psma1 – Proteasome subunit alpha type in Danio rerio [Q6DGX8]

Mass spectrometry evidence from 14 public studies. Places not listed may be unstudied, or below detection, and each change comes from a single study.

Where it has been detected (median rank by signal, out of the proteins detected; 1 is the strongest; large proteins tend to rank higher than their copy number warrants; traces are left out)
- PAC2 cells — no. 190 of 6400 (1 study)
- sperm — no. 180 of 4700 (1 study)
- endothelial cells — no. 180 of 2000 (1 study)
- liver — no. 380 of 5200 (1 study)
- embryo — no. 280 of 2700 (2 studies, 200 to 360)
- ventricle — no. 460 of 5000 (1 study)
- atrium — no. 500 of 5300 (1 study)
- larval trunk — no. 650 of 5700 (1 study)
- testis — no. 280 of 1100 (1 study)
- gut — no. 220 of 480 (1 study)
- eye — no. 650 of 2700 (1 study)
- gastrointestinal tract — no. 610 of 1700 (1 study)
- larva — no. 570 of 1300 (1 study)

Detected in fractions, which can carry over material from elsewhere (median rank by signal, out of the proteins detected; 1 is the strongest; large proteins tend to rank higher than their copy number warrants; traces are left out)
- lens, nucleus — no. 200 of 1500 (1 study)
- lens, cortex — no. 240 of 1600 (1 study)